Protein content of wild-type mouse cerebral cortex (1 to 197 of 1579)

Cortical tissue was taken from wild-type control mice in a study of mice that overexpress the sodium/citrate cotransporter SLC13A5 in neurons. SLC13A5 imports citrate across the plasma membrane, and cytosolic citrate is a source of acetyl-CoA. The tissue was lysed in urea, digested with trypsin and quantified with DiLeu isobaric tags.

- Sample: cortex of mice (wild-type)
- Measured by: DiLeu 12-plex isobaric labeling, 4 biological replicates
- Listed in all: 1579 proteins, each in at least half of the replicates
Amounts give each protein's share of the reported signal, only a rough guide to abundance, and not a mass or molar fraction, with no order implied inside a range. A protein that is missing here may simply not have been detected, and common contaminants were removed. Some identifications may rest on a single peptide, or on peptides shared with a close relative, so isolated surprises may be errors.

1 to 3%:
{"Gene name": "Sptan1", "Accession": "P16546", "Protein": "Spectrin alpha chain, non-erythrocytic 1"}
{"Gene name": "Sptbn1", "Accession": "Q62261", "Protein": "Spectrin beta chain, non-erythrocytic 1"}
{"Gene name": "Tuba1b", "Accession": "P05213", "Protein": "Tubulin alpha-1B chain"}

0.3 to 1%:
{"Symbol": "Aco2", "Accession": "Q99KI0", "Protein": "Aconitate hydratase, mitochondrial"}
{"Symbol": "Actg1", "Accession": "P63260", "Protein": "Actin, cytoplasmic 2"}
{"Symbol": "Actn1", "Accession": "Q7TPR4", "Protein": "Alpha-actinin-1"}
{"Symbol": "Aldoc", "Accession": "P05063", "Protein": "Fructose-bisphosphate aldolase C"}
{"Symbol": "Ank2", "Accession": "Q8C8R3", "Protein": "Ankyrin-2"}
{"Symbol": "Ap2a1", "Accession": "P17426", "Protein": "AP-2 complex subunit alpha-1"}
{"Symbol": "Ap2b1", "Accession": "Q9DBG3", "Protein": "AP-2 complex subunit beta"}
{"Symbol": "Atp1a1", "Accession": "Q8VDN2", "Protein": "Sodium/potassium-transporting ATPase subunit alpha-1"}
{"Symbol": "Atp1a3", "Accession": "Q6PIC6", "Protein": "Sodium/potassium-transporting ATPase subunit alpha-3"}
{"Symbol": "Atp2b2", "Accession": "Q9R0K7", "Protein": "Plasma membrane calcium-transporting ATPase 2"}
{"Symbol": "Atp5f1a", "Accession": "Q03265", "Protein": "ATP synthase F(1) complex subunit alpha, mitochondrial"}
{"Symbol": "Atp5f1b", "Accession": "P56480", "Protein": "ATP synthase F(1) complex catalytic subunit beta, mitochondrial"}
{"Symbol": "Atp6v1a", "Accession": "P50516", "Protein": "V-type proton ATPase catalytic subunit A"}
{"Symbol": "Cadps", "Accession": "Q80TJ1", "Protein": "Calcium-dependent secretion activator 1"}
{"Symbol": "Ckb", "Accession": "Q04447", "Protein": "Creatine kinase B-type"}
{"Symbol": "Cltc", "Accession": "Q68FD5", "Protein": "Clathrin heavy chain 1"}
{"Symbol": "Dnm1", "Accession": "P39053", "Protein": "Dynamin-1"}
{"Symbol": "Dpysl2", "Accession": "O08553", "Protein": "Dihydropyrimidinase-related protein 2"}
{"Symbol": "Dync1h1", "Accession": "Q9JHU4", "Protein": "Cytoplasmic dynein 1 heavy chain 1"}
{"Symbol": "Eno1", "Accession": "P17182", "Protein": "Alpha-enolase"}
{"Symbol": "Hk1", "Accession": "P17710", "Protein": "Hexokinase-1"}
{"Symbol": "Hsp90ab1", "Accession": "P11499", "Protein": "Heat shock protein HSP 90-beta"}
{"Symbol": "Hspa8", "Accession": "P63017", "Protein": "Heat shock cognate 71 kDa protein"}
{"Symbol": "Map1a", "Accession": "Q9QYR6", "Protein": "Microtubule-associated protein 1A"}
{"Symbol": "Map1b", "Accession": "P14873", "Protein": "Microtubule-associated protein 1B"}
{"Symbol": "Map2", "Accession": "P20357", "Protein": "Microtubule-associated protein 2"}
{"Symbol": "Map6", "Accession": "Q7TSJ2", "Protein": "Microtubule-associated protein 6"}
{"Symbol": "Mbp", "Accession": "P04370", "Protein": "Myelin basic protein"}
{"Symbol": "Mdh2", "Accession": "P08249", "Protein": "Malate dehydrogenase, mitochondrial"}
{"Symbol": "Myh10", "Accession": "Q61879", "Protein": "Myosin-10"}
{"Symbol": "Nefm", "Accession": "P08553", "Protein": "Neurofilament medium polypeptide"}
{"Symbol": "Nsf", "Accession": "P46460", "Protein": "Vesicle-fusing ATPase"}
{"Symbol": "Pfkm", "Accession": "P47857", "Protein": "ATP-dependent 6-phosphofructokinase, muscle type"}
{"Symbol": "Pkm", "Accession": "P52480", "Protein": "Pyruvate kinase PKM"}
{"Symbol": "Stxbp1", "Accession": "O08599", "Protein": "Syntaxin-binding protein 1"}
{"Symbol": "Syn1", "Accession": "O88935", "Protein": "Synapsin-1"}
{"Symbol": "Tubb2b", "Accession": "Q9CWF2", "Protein": "Tubulin beta-2B chain"}
{"Symbol": "Uba1", "Accession": "Q02053", "Protein": "Ubiquitin-like modifier-activating enzyme 1"}
{"Symbol": "Vcp", "Accession": "Q01853", "Protein": "Transitional endoplasmic reticulum ATPase"}
{"Symbol": "Vdac1", "Accession": "Q60932", "Protein": "Non-selective voltage-gated ion channel VDAC1"}

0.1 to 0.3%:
{"Symbol": "Abat", "Accession": "P61922", "Description": "4-aminobutyrate aminotransferase, mitochondrial"}
{"Symbol": "Acly", "Accession": "Q91V92", "Description": "ATP-citrate synthase"}
{"Symbol": "Actn4", "Accession": "P57780", "Description": "Alpha-actinin-4"}
{"Symbol": "Actr2", "Accession": "P61161", "Description": "Actin-related protein 2"}
{"Symbol": "Add1", "Accession": "Q9QYC0", "Description": "Alpha-adducin"}
{"Symbol": "Add2", "Accession": "Q9QYB8", "Description": "Beta-adducin"}
{"Symbol": "Ahcyl1", "Accession": "Q80SW1", "Description": "S-adenosylhomocysteine hydrolase-like protein 1"}
{"Symbol": "Aldoa", "Accession": "P05064", "Description": "Fructose-bisphosphate aldolase A"}
{"Symbol": "Amph", "Accession": "Q7TQF7", "Description": "Amphiphysin"}
{"Symbol": "Ap2a2", "Accession": "P17427", "Description": "AP-2 complex subunit alpha-2"}
{"Symbol": "Ap2m1", "Accession": "P84091", "Description": "AP-2 complex subunit mu"}
{"Symbol": "Arpc2", "Accession": "Q9CVB6", "Description": "Actin-related protein 2/3 complex subunit 2"}
{"Symbol": "Atp1a2", "Accession": "Q6PIE5", "Description": "Sodium/potassium-transporting ATPase subunit alpha-2"}
{"Symbol": "Atp1b1", "Accession": "P14094", "Description": "Sodium/potassium-transporting ATPase subunit beta-1"}
{"Symbol": "Atp2a2", "Accession": "O55143", "Description": "Sarcoplasmic/endoplasmic reticulum calcium ATPase 2"}
{"Symbol": "Atp2b1", "Accession": "G5E829", "Description": "Plasma membrane calcium-transporting ATPase 1"}
{"Symbol": "Atp5pd", "Accession": "Q9DCX2", "Description": "ATP synthase peripheral stalk subunit d, mitochondrial"}
{"Symbol": "Atp6v0a1", "Accession": "Q9Z1G4", "Description": "V-type proton ATPase 116 kDa subunit a 1"}
{"Symbol": "Atp6v1b2", "Accession": "P62814", "Description": "V-type proton ATPase subunit B, brain isoform"}
{"Symbol": "Atp6v1e1", "Accession": "P50518", "Description": "V-type proton ATPase subunit E 1"}
{"Symbol": "Atp6v1h", "Accession": "Q8BVE3", "Description": "V-type proton ATPase subunit H"}
{"Symbol": "Auh", "Accession": "Q9JLZ3", "Description": "Methylglutaconyl-CoA hydratase, mitochondrial"}
{"Symbol": "Basp1", "Accession": "Q91XV3", "Description": "Brain acid soluble protein 1"}
{"Symbol": "Bsn", "Accession": "O88737", "Description": "Protein bassoon"}
{"Symbol": "Ca2", "Accession": "P00920", "Description": "Carbonic anhydrase 2"}
{"Symbol": "Calm3", "Accession": "P0DP28", "Description": "Calmodulin-3"}
{"Symbol": "Calr", "Accession": "P14211", "Description": "Calreticulin"}
{"Symbol": "Camk2a", "Accession": "P11798", "Description": "Calcium/calmodulin-dependent protein kinase type II subunit alpha"}
{"Symbol": "Camk2b", "Accession": "P28652", "Description": "Calcium/calmodulin-dependent protein kinase type II subunit beta"}
{"Symbol": "Camkv", "Accession": "Q3UHL1", "Description": "CaM kinase-like vesicle-associated protein"}
{"Symbol": "Cand1", "Accession": "Q6ZQ38", "Description": "Cullin-associated NEDD8-dissociated protein 1"}
{"Symbol": "Cap2", "Accession": "Q9CYT6", "Description": "Adenylyl cyclase-associated protein 2"}
{"Symbol": "Cfl1", "Accession": "P18760", "Description": "Cofilin-1"}
{"Symbol": "Ckmt1", "Accession": "P30275", "Description": "Creatine kinase U-type, mitochondrial"}
{"Symbol": "Cnp", "Accession": "P16330", "Description": "2',3'-cyclic-nucleotide 3'-phosphodiesterase"}
{"Symbol": "Cntn1", "Accession": "P12960", "Description": "Contactin-1"}
{"Symbol": "Coro1a", "Accession": "O89053", "Description": "Coronin-1A"}
{"Symbol": "Crmp1", "Accession": "P97427", "Description": "Dihydropyrimidinase-related protein 1"}
{"Symbol": "Cyfip2", "Accession": "Q5SQX6", "Description": "Cytoplasmic FMR1-interacting protein 2"}
{"Symbol": "Ddah1", "Accession": "Q9CWS0", "Description": "N(G),N(G)-dimethylarginine dimethylaminohydrolase 1"}
{"Symbol": "Dld", "Accession": "O08749", "Description": "Dihydrolipoyl dehydrogenase, mitochondrial"}
{"Symbol": "Dlg2", "Accession": "Q91XM9", "Description": "Disks large homolog 2"}
{"Symbol": "Dlg4", "Accession": "Q62108", "Description": "Disks large homolog 4"}
{"Symbol": "Dmxl2", "Accession": "Q8BPN8", "Description": "DmX-like protein 2"}
{"Symbol": "Eef1a1", "Accession": "P10126", "Description": "Elongation factor 1-alpha 1"}
{"Symbol": "Eef2", "Accession": "P58252", "Description": "Elongation factor 2"}
{"Symbol": "Eif4a2", "Accession": "P10630", "Description": "Eukaryotic initiation factor 4A-II"}
{"Symbol": "Eno2", "Accession": "P17183", "Description": "Gamma-enolase"}
{"Symbol": "Epb41l1", "Accession": "Q9Z2H5", "Description": "Band 4.1-like protein 1"}
{"Symbol": "Epb41l3", "Accession": "Q9WV92", "Description": "Band 4.1-like protein 3"}
{"Symbol": "Fasn", "Accession": "P19096", "Description": "Fatty acid synthase"}
{"Symbol": "Fscn1", "Accession": "Q61553", "Description": "Fascin"}
{"Symbol": "Gap43", "Accession": "P06837", "Description": "Neuromodulin"}
{"Symbol": "Gapdh", "Accession": "P16858", "Description": "Glyceraldehyde-3-phosphate dehydrogenase"}
{"Symbol": "Gatd3", "Accession": "Q9D172", "Description": "Glutamine amidotransferase-like class 1 domain-containing protein 3, mitochondrial"}
{"Symbol": "Gda", "Accession": "Q9R111", "Description": "Guanine deaminase"}
{"Symbol": "Gdi1", "Accession": "P50396", "Description": "Rab GDP dissociation inhibitor alpha"}
{"Symbol": "Gfap", "Accession": "P03995", "Description": "Glial fibrillary acidic protein"}
{"Symbol": "Gls", "Accession": "D3Z7P3", "Description": "Glutaminase kidney isoform, mitochondrial"}
{"Symbol": "Glud1", "Accession": "P26443", "Description": "Glutamate dehydrogenase 1, mitochondrial"}
{"Symbol": "Glul", "Accession": "P15105", "Description": "Glutamine synthetase"}
{"Symbol": "Gnao1", "Accession": "P18872", "Description": "Guanine nucleotide-binding protein G(o) subunit alpha"}
{"Symbol": "Gnb1", "Accession": "P62874", "Description": "Guanine nucleotide-binding protein G(I)/G(S)/G(T) subunit beta-1"}
{"Symbol": "Got1", "Accession": "P05201", "Description": "Aspartate aminotransferase, cytoplasmic"}
{"Symbol": "Got2", "Accession": "P05202", "Description": "Aspartate aminotransferase, mitochondrial"}
{"Symbol": "Gpd2", "Accession": "Q64521", "Description": "Glycerol-3-phosphate dehydrogenase, mitochondrial"}
{"Symbol": "Gstm1", "Accession": "P10649", "Description": "Glutathione S-transferase Mu 1"}
{"Symbol": "Hbb-b1", "Accession": "P02088", "Description": "Hemoglobin subunit beta-1"}
{"Symbol": "Hnrnpa2b1", "Accession": "O88569", "Description": "Heterogeneous nuclear ribonucleoproteins A2/B1"}
{"Symbol": "Hnrnpk", "Accession": "P61979", "Description": "Heterogeneous nuclear ribonucleoprotein K"}
{"Symbol": "Hsp90aa1", "Accession": "P07901", "Description": "Heat shock protein HSP 90-alpha"}
{"Symbol": "Hspa12a", "Accession": "Q8K0U4", "Description": "Heat shock 70 kDa protein 12A"}
{"Symbol": "Hspa4", "Accession": "Q61316", "Description": "Heat shock 70 kDa protein 4"}
{"Symbol": "Hspa4l", "Accession": "P48722", "Description": "Heat shock 70 kDa protein 4L"}
{"Symbol": "Hspa5", "Accession": "P20029", "Description": "Endoplasmic reticulum chaperone BiP"}
{"Symbol": "Hspa9", "Accession": "P38647", "Description": "Stress-70 protein, mitochondrial"}
{"Symbol": "Hspd1", "Accession": "P63038", "Description": "60 kDa heat shock protein, mitochondrial"}
{"Symbol": "Idh3a", "Accession": "Q9D6R2", "Description": "Isocitrate dehydrogenase [NAD] subunit alpha, mitochondrial"}
{"Symbol": "Immt", "Accession": "Q8CAQ8", "Description": "MICOS complex subunit Mic60"}
{"Symbol": "Ina", "Accession": "P46660", "Description": "Alpha-internexin"}
{"Symbol": "Mapt", "Accession": "P10637", "Description": "Microtubule-associated protein tau"}
{"Symbol": "Mdh1", "Accession": "P14152", "Description": "Malate dehydrogenase, cytoplasmic"}
{"Symbol": "Myo5a", "Accession": "Q99104", "Description": "Unconventional myosin-Va"}
{"Symbol": "Napg", "Accession": "Q9CWZ7", "Description": "Gamma-soluble NSF attachment protein"}
{"Symbol": "Ncam1", "Accession": "P13595", "Description": "Neural cell adhesion molecule 1"}
{"Symbol": "Ncdn", "Accession": "Q9Z0E0", "Description": "Neurochondrin"}
{"Symbol": "Ndufs1", "Accession": "Q91VD9", "Description": "NADH-ubiquinone oxidoreductase 75 kDa subunit, mitochondrial"}
{"Symbol": "Nefh", "Accession": "P19246", "Description": "Neurofilament heavy polypeptide"}
{"Symbol": "Nefl", "Accession": "P08551", "Description": "Neurofilament light polypeptide"}
{"Symbol": "Nfasc", "Accession": "Q810U3", "Description": "Neurofascin"}
{"Symbol": "Nme1", "Accession": "P15532", "Description": "Nucleoside diphosphate kinase A"}
{"Symbol": "Npepps", "Accession": "Q11011", "Description": "Puromycin-sensitive aminopeptidase"}
{"Symbol": "Nptn", "Accession": "P97300", "Description": "Neuroplastin"}
{"Symbol": "Ogdh", "Accession": "Q60597", "Description": "2-oxoglutarate dehydrogenase complex component E1"}
{"Symbol": "Pacsin1", "Accession": "Q61644", "Description": "Protein kinase C and casein kinase substrate in neurons protein 1"}
{"Symbol": "Pdha1", "Accession": "P35486", "Description": "Pyruvate dehydrogenase E1 component subunit alpha, somatic form, mitochondrial"}
{"Symbol": "Pdhb", "Accession": "Q9D051", "Description": "Pyruvate dehydrogenase E1 component subunit beta, mitochondrial"}
{"Symbol": "Pdia3", "Accession": "P27773", "Description": "Protein disulfide-isomerase A3"}
{"Symbol": "Pfkp", "Accession": "Q9WUA3", "Description": "ATP-dependent 6-phosphofructokinase, platelet type"}
{"Symbol": "Pgam1", "Accession": "Q9DBJ1", "Description": "Phosphoglycerate mutase 1"}
{"Symbol": "Pgk1", "Accession": "P09411", "Description": "Phosphoglycerate kinase 1"}
{"Symbol": "Pgm1", "Accession": "Q9D0F9", "Description": "Phosphoglucomutase-1"}
{"Symbol": "Phf24", "Accession": "Q80TL4", "Description": "PHD finger protein 24"}
{"Symbol": "Plcb1", "Accession": "Q9Z1B3", "Description": "1-phosphatidylinositol 4,5-bisphosphate phosphodiesterase beta-1"}
{"Symbol": "Plec", "Accession": "Q9QXS1", "Description": "Plectin"}
{"Symbol": "Plp1", "Accession": "P60202", "Description": "Myelin proteolipid protein"}
{"Symbol": "Ppp2ca", "Accession": "P63330", "Description": "Serine/threonine-protein phosphatase 2A catalytic subunit alpha isoform"}
{"Symbol": "Ppp2r1a", "Accession": "Q76MZ3", "Description": "Serine/threonine-protein phosphatase 2A 65 kDa regulatory subunit A alpha isoform"}
{"Symbol": "Prkcg", "Accession": "P63318", "Description": "Protein kinase C gamma type"}
{"Symbol": "Pygb", "Accession": "Q8CI94", "Description": "Glycogen phosphorylase, brain form"}
{"Symbol": "Rab14", "Accession": "Q91V41", "Description": "Ras-related protein Rab-14"}
{"Symbol": "Rab2a", "Accession": "P53994", "Description": "Ras-related protein Rab-2A"}
{"Symbol": "Ran", "Accession": "P62827", "Description": "GTP-binding nuclear protein Ran"}
{"Symbol": "Rps27a", "Accession": "P62983", "Description": "Ubiquitin-ribosomal protein eS31 fusion protein"}
{"Symbol": "Rtn1", "Accession": "Q8K0T0", "Description": "Reticulon-1"}
{"Symbol": "Scrn1", "Accession": "Q9CZC8", "Description": "Secernin-1"}
{"Symbol": "Sdha", "Accession": "Q8K2B3", "Description": "Succinate dehydrogenase [ubiquinone] flavoprotein subunit, mitochondrial"}
{"Symbol": "Sdhb", "Accession": "Q9CQA3", "Description": "Succinate dehydrogenase [ubiquinone] iron-sulfur subunit, mitochondrial"}
{"Symbol": "Septin11", "Accession": "Q8C1B7", "Description": "Septin-11"}
{"Symbol": "Septin3", "Accession": "Q9Z1S5", "Description": "Neuronal-specific septin-3"}
{"Symbol": "Septin5", "Accession": "Q9Z2Q6", "Description": "Septin-5"}
{"Symbol": "Septin7", "Accession": "O55131", "Description": "Septin-7"}
{"Symbol": "Sirpa", "Accession": "P97797", "Description": "Tyrosine-protein phosphatase non-receptor type substrate 1"}
{"Symbol": "Sirt2", "Accession": "Q8VDQ8", "Description": "NAD-dependent protein deacetylase sirtuin-2"}
{"Symbol": "Slc12a5", "Accession": "Q91V14", "Description": "Solute carrier family 12 member 5"}
{"Symbol": "Slc1a2", "Accession": "P43006", "Description": "Excitatory amino acid transporter 2"}
{"Symbol": "Slc25a12", "Accession": "Q8BH59", "Description": "Electrogenic aspartate/glutamate antiporter SLC25A12, mitochondrial"}
{"Symbol": "Slc25a4", "Accession": "P48962", "Description": "ADP/ATP translocase 1"}
{"Symbol": "Slc3a2", "Accession": "P10852", "Description": "Amino acid transporter heavy chain SLC3A2"}
{"Symbol": "Snap25", "Accession": "P60879", "Description": "Synaptosomal-associated protein 25"}
{"Symbol": "Snap91", "Accession": "Q61548", "Description": "Clathrin coat assembly protein AP180"}
{"Symbol": "Srcin1", "Accession": "Q9QWI6", "Description": "SRC kinase signaling inhibitor 1"}
{"Symbol": "Stip1", "Accession": "Q60864", "Description": "Stress-induced-phosphoprotein 1"}
{"Symbol": "Stx1b", "Accession": "P61264", "Description": "Syntaxin-1B"}
{"Symbol": "Sucla2", "Accession": "Q9Z2I9", "Description": "Succinate--CoA ligase [ADP-forming] subunit beta, mitochondrial"}
{"Symbol": "Sv2a", "Accession": "Q9JIS5", "Description": "Synaptic vesicle glycoprotein 2A"}
{"Symbol": "Syn2", "Accession": "Q64332", "Description": "Synapsin-2"}
{"Symbol": "Syngap1", "Accession": "F6SEU4", "Description": "Ras/Rap GTPase-activating protein SynGAP"}
{"Symbol": "Synj1", "Accession": "Q8CHC4", "Description": "Synaptojanin-1"}
{"Symbol": "Syt1", "Accession": "P46096", "Description": "Synaptotagmin-1"}
{"Symbol": "Tkt", "Accession": "P40142", "Description": "Transketolase"}
{"Symbol": "Tnr", "Accession": "Q8BYI9", "Description": "Tenascin-R"}
{"Symbol": "Tpi1", "Accession": "P17751", "Description": "Triosephosphate isomerase"}
{"Symbol": "Tubb3", "Accession": "Q9ERD7", "Description": "Tubulin beta-3 chain"}
{"Symbol": "Tubb4b", "Accession": "P68372", "Description": "Tubulin beta-4B chain"}
{"Symbol": "Tufm", "Accession": "Q8BFR5", "Description": "Elongation factor Tu, mitochondrial"}
{"Symbol": "Uqcrc1", "Accession": "Q9CZ13", "Description": "Cytochrome b-c1 complex subunit 1, mitochondrial"}
{"Symbol": "Uqcrc2", "Accession": "Q9DB77", "Description": "Cytochrome b-c1 complex subunit 2, mitochondrial"}
{"Symbol": "Vdac2", "Accession": "Q60930", "Description": "Non-selective voltage-gated ion channel VDAC2"}
{"Symbol": "Vsnl1", "Accession": "P62761", "Description": "Visinin-like protein 1"}
{"Symbol": "Wdr1", "Accession": "O88342", "Description": "WD repeat-containing protein 1"}
{"Symbol": "Ywhae", "Accession": "P62259", "Description": "14-3-3 protein epsilon"}
{"Symbol": "Ywhag", "Accession": "P61982", "Description": "14-3-3 protein gamma"}
{"Symbol": "Ywhaz", "Accession": "P63101", "Description": "14-3-3 protein zeta/delta"}

The most abundant proteins are the neuronal membrane skeleton and microtubule system (non-erythrocytic spectrins, tubulins, MAP2, MAP1A/B, dynein heavy chain), the neuronal Na+/K+-ATPase alpha-3 subunit, and synaptic vesicle machinery such as synapsin-1, dynamin-1, NSF and Munc18-1 (Stxbp1). Glycolytic and mitochondrial enzymes and myelin basic protein are also prominent.